# Ixodes ricinus A0A131Y9U7 putative secreted salivary peptide

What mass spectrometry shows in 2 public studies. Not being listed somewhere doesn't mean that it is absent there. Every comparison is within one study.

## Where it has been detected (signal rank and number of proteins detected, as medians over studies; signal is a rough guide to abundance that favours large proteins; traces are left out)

- eggs  no. 16 of 210 (1 study)

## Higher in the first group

- 4 days after detachment vs unfed, in midgut of adult female Ixodes ricinus ticks: quantified only in 4 days after detach (n=3)
- 6 days after detachment vs unfed, in midgut of adult female Ixodes ricinus ticks: quantified only in 6 days after detach (n=3)
- 11 days after detachment vs unfed, in midgut of adult female Ixodes ricinus ticks: quantified only in 11 days after detach (n=3)